**Protein content of human MOLT-16 T-cell acute lymphoblastic leukemia cells [1-239 of 3357]**

MOLT-16 is a catalogue cell line derived from human T-cell acute lymphoblastic leukemia (T-ALL) and carries an LMO2 rearrangement. Cells were grown in suspension in RPMI medium with fetal bovine serum, harvested during exponential growth and lysed in urea buffer. The whole-cell lysate was digested with trypsin and analysed by label-free mass spectrometry, as a protein-level reference for a phosphoproteomic survey of T-ALL lines.

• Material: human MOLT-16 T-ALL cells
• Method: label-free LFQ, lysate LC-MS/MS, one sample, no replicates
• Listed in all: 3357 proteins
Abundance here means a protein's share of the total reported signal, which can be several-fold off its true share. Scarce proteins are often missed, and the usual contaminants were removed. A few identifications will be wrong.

1. Actin, cytoplasmic 2 (ACTG1) [P63261]  49000 ppm
2. Histone H4 (H4C1) [P62805]  28000 ppm
3. Glyceraldehyde-3-phosphate dehydrogenase (GAPDH/GAPDHS) [P04406]  21000 ppm
4. Heat shock protein HSP 90-alpha (HSP90AA1/HSP90AA5P/HSP90AA2P) [P07900]  16000 ppm
5. Tubulin alpha-1B chain (TUBA1B/TUBA4B) [P68363]  15000 ppm
6. Heat shock cognate 71 kDa protein (HSPA8/HSPA2) [P11142]  14000 ppm
7. Histone H2A type 1-J (H2AC14/H2AC12/H2AJ/…) [Q99878]  13000 ppm
8. Histone H2B type 1-D (H2BC5) [P58876]  12000 ppm
9. Elongation factor 1-alpha 1 (EEF1A1/EEF1A1P5) [P68104]  12000 ppm
10. Alpha-enolase (ENO1) [P06733]  11000 ppm
11. Plastin-2 (LCP1) [P13796]  11000 ppm
12. Tubulin beta-4B chain (TUBB4B) [P68371]  11000 ppm
13. Fructose-bisphosphate aldolase A (ALDOA/ALDOB) [P04075]  9000 ppm
14. Heat shock protein HSP 90-beta (HSP90AB1/HSP90AB3P) [P08238]  8900 ppm
15. Thymosin beta-4 (TMSB4X) [P62328]  8800 ppm
16. Peptidyl-prolyl cis-trans isomerase A (PPIA/PPIAL4F/PPIAL4C/…) [P62937]  8100 ppm
17. Histone H1.2 (H1-2) [P16403]  8100 ppm
18. Pyruvate kinase PKM (PKM/PKLR) [P14618]  8000 ppm
19. Elongation factor 2 (EEF2) [P13639]  7100 ppm
20. Phosphoglycerate kinase 1 (PGK1/PGK2) [P00558]  6700 ppm
21. Heterogeneous nuclear ribonucleoproteins A2/B1 (HNRNPA2B1) [P22626]  6600 ppm
22. Vimentin (VIM/DES/PRPH/…) [P08670]  6500 ppm
23. Profilin-1 (PFN1) [P07737]  6200 ppm
24. Histone H3.1 (H3C1/H3-4/H3-5) [P68431]  6100 ppm
25. L-lactate dehydrogenase A chain (LDHA/LDHAL6A/LDHC) [P00338]  6100 ppm
26. Myosin-9 (MYH9/ACIN1/MYH7/…) [P35579]  6000 ppm
27. 60 kDa heat shock protein, mitochondrial (HSPD1) [P10809]  6000 ppm
28. Heterogeneous nuclear ribonucleoprotein A1 (HNRNPA1/HNRNPA1L2) [P09651]  5500 ppm
29. L-lactate dehydrogenase B chain (LDHB) [P07195]  5100 ppm
30. Cofilin-1 (CFL1) [P23528]  4600 ppm
31. Triosephosphate isomerase (TPI1) [P60174]  4500 ppm
32. Nucleolin (NCL) [P19338]  4400 ppm
33. Small ribosomal subunit protein RACK1 (RACK1) [P63244]  4000 ppm
34. Endoplasmic reticulum chaperone BiP (HSPA5) [P11021]  4000 ppm
35. Moesin (MSN) [P26038]  4000 ppm
36. Heterogeneous nuclear ribonucleoprotein K (HNRNPK) [P61978]  4000 ppm
37. Eukaryotic initiation factor 4A-I (EIF4A1) [P60842]  3900 ppm
38. Calreticulin (CALR) [P27797]  3900 ppm
39. High mobility group protein B1 (HMGB1/HMGB1P1) [P09429]  3600 ppm
40. Large ribosomal subunit protein uL4 (RPL4) [P36578]  3600 ppm
41. Exportin-2 (CSE1L) [P55060]  3500 ppm
42. Heterogeneous nuclear ribonucleoprotein U (HNRNPU) [Q00839]  3400 ppm
43. Glucose-6-phosphate isomerase (GPI) [P06744]  3400 ppm
44. Tubulin beta chain (TUBB/TUBB8B) [P07437]  3000 ppm
45. Histone H1.5 (H1-5) [P16401]  3000 ppm
46. Nucleophosmin (NPM1) [P06748]  3000 ppm
47. ATP synthase F(1) complex subunit beta, mitochondrial (ATP5F1B) [P06576]  2900 ppm
48. Fatty acid synthase (FASN) [P49327]  2800 ppm
49. Small ribosomal subunit protein uS2 (RPSA) [P08865]  2700 ppm
50. Tropomyosin alpha-3 chain (TPM3) [P06753]  2700 ppm
51. Small ribosomal subunit protein eS8 (RPS8) [P62241]  2700 ppm
52. Coronin-1A (CORO1A) [P31146]  2700 ppm
53. Small ribosomal subunit protein eS1 (RPS3A) [P61247]  2700 ppm
54. GTP-binding nuclear protein Ran (RAN) [P62826]  2600 ppm
55. Nucleoside diphosphate kinase B (NME2/NME2P1) [P22392]  2600 ppm
56. Large ribosomal subunit protein eL8 (RPL7A) [P62424]  2500 ppm
57. ATP synthase F(1) complex subunit alpha, mitochondrial (ATP5F1A) [P25705]  2500 ppm
58. Filamin-A (FLNA) [P21333]  2500 ppm
59. Lamin-B1 (LMNB1) [P20700]  2500 ppm
60. Eukaryotic translation initiation factor 5A-1 (EIF5A/EIF5AL1/EIF5A2) [P63241]  2500 ppm
61. T-complex protein 1 subunit gamma (CCT3) [P49368]  2500 ppm
62. T-complex protein 1 subunit theta (CCT8) [P50990]  2400 ppm
63. Protein disulfide-isomerase A3 (PDIA3) [P30101]  2400 ppm
64. Large ribosomal subunit protein eL6 (RPL6) [Q02878]  2400 ppm
65. ADP/ATP translocase 2 (SLC25A5/SLC25A31) [P05141]  2400 ppm
66. Heterogeneous nuclear ribonucleoprotein M (HNRNPM) [P52272]  2300 ppm
67. Heterogeneous nuclear ribonucleoproteins C1/C2 (HNRNPC) [P07910]  2300 ppm
68. Heterogeneous nuclear ribonucleoprotein H (HNRNPH1) [P31943]  2300 ppm
69. T-complex protein 1 subunit beta (CCT2) [P78371]  2300 ppm
70. Small ribosomal subunit protein uS3 (RPS3) [P23396]  2300 ppm
71. Macrophage-capping protein (CAPG) [P40121]  2300 ppm
72. Stress-70 protein, mitochondrial (HSPA9) [P38646]  2200 ppm
73. Clathrin heavy chain 1 (CLTC) [Q00610]  2200 ppm
74. 14-3-3 protein epsilon (YWHAE) [P62258]  2200 ppm
75. Phosphoglycerate mutase 1 (PGAM1/PGAM2/PGAM4) [P18669]  2200 ppm
76. Rho GDP-dissociation inhibitor 2 (ARHGDIB) [P52566]  2200 ppm
77. ATP-dependent RNA helicase A (DHX9) [Q08211]  2200 ppm
78. Heterogeneous nuclear ribonucleoprotein L (HNRNPL) [P14866]  2200 ppm
79. Talin-1 (TLN1) [Q9Y490]  2200 ppm
80. DNA-dependent protein kinase catalytic subunit (PRKDC) [P78527]  2100 ppm
81. Calmodulin-3 (CALM3/CALM2/CALM1/…) [P0DP25]  2100 ppm
82. WD repeat-containing protein 1 (WDR1) [O75083]  2100 ppm
83. Ubiquitin-like modifier-activating enzyme 1 (UBA1) [P22314]  2000 ppm
84. Polyadenylate-binding protein 1 (PABPC1/PABPC3/PABPC1L) [P11940]  2000 ppm
85. Transketolase (TKT) [P29401]  2000 ppm
86. Heterogeneous nuclear ribonucleoprotein A3 (HNRNPA3) [P51991]  2000 ppm
87. Isocitrate dehydrogenase [NADP], mitochondrial (IDH2) [P48735]  2000 ppm
88. 14-3-3 protein zeta/delta (YWHAZ) [P63104]  2000 ppm
89. Heterogeneous nuclear ribonucleoprotein D0 (HNRNPD) [Q14103]  2000 ppm
90. Large ribosomal subunit protein uL30 (RPL7) [P18124]  1900 ppm
91. Large ribosomal subunit protein P2 (RPLP2/RPLP1) [P05387]  1900 ppm
92. Peptidyl-prolyl cis-trans isomerase FKBP4 (FKBP4) [Q02790]  1900 ppm
93. X-ray repair cross-complementing protein 6 (XRCC6) [P12956]  1900 ppm
94. Y-box-binding protein 1 (YBX1) [P67809]  1900 ppm
95. Large ribosomal subunit protein uL18 (RPL5) [P46777]  1900 ppm
96. Large ribosomal subunit protein uL3 (RPL3/RPL3L) [P39023]  1900 ppm
97. Elongation factor 1-gamma (EEF1G) [P26641]  1900 ppm
98. Annexin A6 (ANXA6) [P08133]  1800 ppm
99. Small ribosomal subunit protein eS12 (RPS12) [P25398]  1800 ppm
100. T-complex protein 1 subunit epsilon (CCT5) [P48643]  1800 ppm
101. Large ribosomal subunit protein uL1 (RPL10A) [P62906]  1800 ppm
102. Splicing factor, proline- and glutamine-rich (SFPQ) [P23246]  1800 ppm
103. Transcription intermediary factor 1-beta (TRIM28) [Q13263]  1800 ppm
104. Stress-induced-phosphoprotein 1 (STIP1) [P31948]  1800 ppm
105. Small ribosomal subunit protein eS4, X isoform (RPS4X) [P62701]  1800 ppm
106. Large ribosomal subunit protein eL27 (RPL27) [P61353]  1800 ppm
107. Large ribosomal subunit protein uL11 (RPL12) [P30050]  1800 ppm
108. Heterogeneous nuclear ribonucleoprotein Q (SYNCRIP) [O60506]  1700 ppm
109. Large ribosomal subunit protein eL13 (RPL13) [P26373]  1700 ppm
110. Malate dehydrogenase, mitochondrial (MDH2) [P40926]  1700 ppm
111. Non-selective voltage-gated ion channel VDAC1 (VDAC1) [P21796]  1700 ppm
112. Transgelin-2 (TAGLN2/TAGLN3) [P37802]  1700 ppm
113. T-complex protein 1 subunit eta (CCT7) [Q99832]  1700 ppm
114. X-ray repair cross-complementing protein 5 (XRCC5) [P13010]  1700 ppm
115. Probable ATP-dependent RNA helicase DDX17 (DDX17) [Q92841]  1700 ppm
116. Proliferation-associated protein 2G4 (PA2G4) [Q9UQ80]  1600 ppm
117. Large ribosomal subunit protein uL10 (RPLP0/RPLP0P6) [P05388]  1600 ppm
118. Parkinson disease protein 7 (PARK7) [Q99497]  1600 ppm
119. T-complex protein 1 subunit alpha (TCP1) [P17987]  1600 ppm
120. Receptor-type tyrosine-protein phosphatase C (PTPRC) [P08575]  1600 ppm
121. Tubulin beta-8 chain (TUBB8) [Q3ZCM7]  1600 ppm
122. Small ribosomal subunit protein uS5 (RPS2) [P15880]  1600 ppm
123. Transitional endoplasmic reticulum ATPase (VCP) [P55072]  1500 ppm
124. Spectrin beta chain, non-erythrocytic 1 (SPTBN1) [Q01082]  1500 ppm
125. Rab GDP dissociation inhibitor beta (GDI2) [P50395]  1500 ppm
126. Large ribosomal subunit protein eL18 (RPL18) [Q07020]  1500 ppm
127. Macrophage migration inhibitory factor (MIF) [P14174]  1500 ppm
128. 10 kDa heat shock protein, mitochondrial (HSPE1) [P61604]  1500 ppm
129. Polypyrimidine tract-binding protein 1 (PTBP1) [P26599]  1500 ppm
130. Small ribosomal subunit protein uS13 (RPS18) [P62269]  1500 ppm
131. Heterogeneous nuclear ribonucleoprotein F (HNRNPF) [P52597]  1500 ppm
132. Histone H2B type 2-E (H2BC21/H2BC11/H2BC3/…) [Q16778]  1500 ppm
133. Poly [ADP-ribose] polymerase 1 (PARP1) [P09874]  1500 ppm
134. Nucleosome assembly protein 1-like 1 (NAP1L1) [P55209]  1400 ppm
135. Inorganic pyrophosphatase (PPA1) [Q15181]  1400 ppm
136. Fatty acid-binding protein 5 (FABP5/FABP5P3) [Q01469]  1400 ppm
137. Bifunctional purine biosynthesis protein ATIC (ATIC) [P31939]  1400 ppm
138. Protein RCC2 (RCC2) [Q9P258]  1400 ppm
139. Small ribosomal subunit protein uS4 (RPS9) [P46781]  1400 ppm
140. Interleukin enhancer-binding factor 3 (ILF3) [Q12906]  1400 ppm
141. Bifunctional phosphoribosylaminoimidazole carboxylase/phosphoribosylaminoimidazole succinocarboxamide synthetase (PAICS) [P22234]  1400 ppm
142. Proliferating cell nuclear antigen (PCNA) [P12004]  1400 ppm
143. Spliceosome RNA helicase DDX39B (DDX39B) [Q13838]  1400 ppm
144. Prothymosin alpha (PTMA) [P06454]  1300 ppm
145. Alpha-actinin-4 (ACTN4/ACTN3) [O43707]  1300 ppm
146. Poly(rC)-binding protein 2 (PCBP2) [Q15366]  1300 ppm
147. Serine hydroxymethyltransferase, mitochondrial (SHMT2) [P34897]  1300 ppm
148. Cytoplasmic dynein 1 heavy chain 1 (DYNC1H1) [Q14204]  1300 ppm
149. Large ribosomal subunit protein eL30 (RPL30) [P62888]  1300 ppm
150. T-complex protein 1 subunit zeta (CCT6A) [P40227]  1300 ppm
151. Small ribosomal subunit protein uS9 (RPS16) [P62249]  1300 ppm
152. T-complex protein 1 subunit delta (CCT4) [P50991]  1300 ppm
153. Ubiquitin-ribosomal protein eS31 fusion protein (RPS27A/UBB/UBC) [P62979]  1300 ppm
154. Poly(rC)-binding protein 1 (PCBP1/PCBP4) [Q15365]  1300 ppm
155. Heat shock 70 kDa protein 4 (HSPA4) [P34932]  1300 ppm
156. Elongation factor 1-delta (EEF1D) [P29692]  1200 ppm
157. Neutral alpha-glucosidase AB (GANAB) [Q14697]  1200 ppm
158. D-3-phosphoglycerate dehydrogenase (PHGDH) [O43175]  1200 ppm
159. Small ribosomal subunit protein eS19 (RPS19) [P39019]  1200 ppm
160. Protein disulfide-isomerase (P4HB) [P07237]  1200 ppm
161. Bifunctional glutamate/proline--tRNA ligase (EPRS1) [P07814]  1200 ppm
162. Small ribosomal subunit protein uS15 (RPS13) [P62277]  1200 ppm
163. Tyrosine-protein phosphatase non-receptor type 6 (PTPN6) [P29350]  1200 ppm
164. Spectrin alpha chain, non-erythrocytic 1 (SPTAN1) [Q13813]  1200 ppm
165. Probable ATP-dependent RNA helicase DDX5 (DDX5) [P17844]  1200 ppm
166. Small ribosomal subunit protein eS6 (RPS6) [P62753]  1200 ppm
167. F-actin-capping protein subunit alpha-1 (CAPZA1) [P52907]  1200 ppm
168. Small ribosomal subunit protein uS17 (RPS11) [P62280]  1100 ppm
169. DNA topoisomerase 2-alpha (TOP2A) [P11388]  1100 ppm
170. Importin subunit beta-1 (KPNB1) [Q14974]  1100 ppm
171. Rho GDP-dissociation inhibitor 1 (ARHGDIA) [P52565]  1100 ppm
172. Large ribosomal subunit protein uL22 (RPL17) [P18621]  1100 ppm
173. Large ribosomal subunit protein uL16 (RPL10/RPL10L) [P27635]  1100 ppm
174. Phosphoserine aminotransferase (PSAT1) [Q9Y617]  1100 ppm
175. Peptidyl-prolyl cis-trans isomerase B (PPIB) [P23284]  1100 ppm
176. Aspartate aminotransferase, mitochondrial (GOT2) [P00505]  1100 ppm
177. Ras GTPase-activating-like protein IQGAP1 (IQGAP1) [P46940]  1100 ppm
178. Superoxide dismutase [Cu-Zn] (SOD1) [P00441]  1100 ppm
179. Large ribosomal subunit protein uL2 (RPL8) [P62917]  1100 ppm
180. Cathepsin D (CTSD) [P07339]  1100 ppm
181. Large ribosomal subunit protein eL21 (RPL21) [P46778]  1100 ppm
182. Small ribosomal subunit protein uS11 (RPS14) [P62263]  1100 ppm
183. Transferrin receptor protein 1 (TFRC) [P02786]  1100 ppm
184. Chloride intracellular channel protein 1 (CLIC1) [O00299]  1100 ppm
185. Endoplasmin (HSP90B1/HSP90B2P) [P14625]  1000 ppm
186. Non-POU domain-containing octamer-binding protein (NONO) [Q15233]  1000 ppm
187. Matrin-3 (MATR3) [P43243]  1000 ppm
188. 6-phosphogluconate dehydrogenase, decarboxylating (PGD) [P52209]  1000 ppm
189. DNA replication licensing factor MCM2 (MCM2) [P49736]  1000 ppm
190. Myosin light polypeptide 6 (MYL6) [P60660]  1000 ppm
191. C-1-tetrahydrofolate synthase, cytoplasmic (MTHFD1) [P11586]  1000 ppm
192. High mobility group protein B2 (HMGB2) [P26583]  1000 ppm
193. Calnexin (CANX) [P27824]  1000 ppm
194. Malate dehydrogenase, cytoplasmic (MDH1) [P40925]  990 ppm
195. Far upstream element-binding protein 2 (KHSRP) [Q92945]  990 ppm
196. DNA replication licensing factor MCM7 (MCM7) [P33993]  980 ppm
197. DNA replication licensing factor MCM6 (MCM6) [Q14566]  970 ppm
198. F-actin-capping protein subunit beta (CAPZB) [P47756]  960 ppm
199. Aspartate--tRNA ligase, cytoplasmic (DARS1) [P14868]  940 ppm
200. Translationally-controlled tumor protein (TPT1/TPT1P8) [P13693]  930 ppm
201. Core histone macro-H2A.1 (MACROH2A1) [O75367]  930 ppm
202. Large ribosomal subunit protein uL14 (RPL23) [P62829]  920 ppm
203. Large ribosomal subunit protein uL6 (RPL9) [P32969]  910 ppm
204. Tyrosine--tRNA ligase, cytoplasmic (YARS1) [P54577]  910 ppm
205. Proteasome activator complex subunit 1 (PSME1) [Q06323]  910 ppm
206. Histone-binding protein RBBP4 (RBBP4) [Q09028]  900 ppm
207. ATP-citrate synthase (ACLY) [P53396]  900 ppm
208. Stathmin (STMN1) [P16949]  890 ppm
209. DNA replication licensing factor MCM5 (MCM5) [P33992]  890 ppm
210. ATP-dependent RNA helicase DDX3X (DDX3X/DDX4) [O00571]  870 ppm
211. DNA replication licensing factor MCM3 (MCM3) [P25205]  860 ppm
212. Large ribosomal subunit protein uL23 (RPL23A) [P62750]  860 ppm
213. Adenylyl cyclase-associated protein 1 (CAP1/CAP2) [Q01518]  860 ppm
214. ATP-dependent 6-phosphofructokinase, platelet type (PFKP) [Q01813]  860 ppm
215. Transaldolase (TALDO1) [P37837]  860 ppm
216. Tubulin beta-2A chain (TUBB2A) [Q13885]  860 ppm
217. Calcyclin-binding protein (CACYBP) [Q9HB71]  860 ppm
218. Tropomyosin alpha-4 chain (TPM4) [P67936]  860 ppm
219. Ran-specific GTPase-activating protein (RANBP1) [P43487]  850 ppm
220. Hsc70-interacting protein (ST13/ST13P4/ST13P5) [P50502]  850 ppm
221. Large ribosomal subunit protein eL20 (RPL18A) [Q02543]  840 ppm
222. Small ribosomal subunit protein eS25 (RPS25) [P62851]  830 ppm
223. RNA-binding motif protein, X chromosome (RBMX/RBMXL2/RCOR2) [P38159]  820 ppm
224. Serine/arginine-rich splicing factor 3 (SRSF3) [P84103]  820 ppm
225. Inosine-5'-monophosphate dehydrogenase 2 (IMPDH2) [P12268]  820 ppm
226. Splicing factor 3B subunit 1 (SF3B1) [O75533]  820 ppm
227. Small ribosomal subunit protein uS10 (RPS20) [P60866]  820 ppm
228. DNA replication licensing factor MCM4 (MCM4/MCM8) [P33991]  820 ppm
229. Large ribosomal subunit protein eL14 (RPL14) [P50914]  810 ppm
230. Adenosylhomocysteinase (AHCY) [P23526]  810 ppm
231. Large ribosomal subunit protein uL5 (RPL11) [P62913]  810 ppm
232. Nuclear autoantigenic sperm protein (NASP) [P49321]  800 ppm
233. Small ribosomal subunit protein uS8 (RPS15A) [P62244]  800 ppm
234. 14-3-3 protein theta (YWHAQ) [P27348]  800 ppm
235. Peroxiredoxin-1 (PRDX1) [Q06830]  800 ppm
236. Ras GTPase-activating protein-binding protein 1 (G3BP1) [Q13283]  800 ppm
237. Adenosine 5'-monophosphoramidase HINT1 (HINT1) [P49773]  800 ppm
238. Splicing factor 3B subunit 3 (SF3B3) [Q15393]  790 ppm
239. Amino acid transporter heavy chain SLC3A2 (SLC3A2) [P08195]  790 ppm

Cytoskeletal actin and tubulin, core histones, glycolytic enzymes such as GAPDH, enolase and aldolase, and HSP90 and HSC70 chaperones lead the list, as expected for a fast-growing cell line. The leukocyte-restricted actin-bundling protein L-plastin (LCP1) ranks among the most abundant proteins, consistent with a haematopoietic origin.